# Sperm acrosome membrane-associated protein 4 (Spaca4), Mus musculus [Q80ZQ0]

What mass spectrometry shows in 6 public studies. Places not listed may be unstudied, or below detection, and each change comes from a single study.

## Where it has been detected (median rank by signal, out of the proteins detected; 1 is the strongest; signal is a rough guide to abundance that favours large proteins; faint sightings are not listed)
  sperm	#970 of 4200 (3 studies, 42 to 1300)
  round spermatids	#1900 of 5200 (1 study)

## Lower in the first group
  Tmem232 knockout vs wild type [sperm from the cauda epididymis of 8-week-old male mice]: 2.8-fold (n=3)
  NHWD870 (4 mg/kg, 3 weeks) vs untreated [testis of six-week-old male C57 mice]: 1.5-fold (n=3)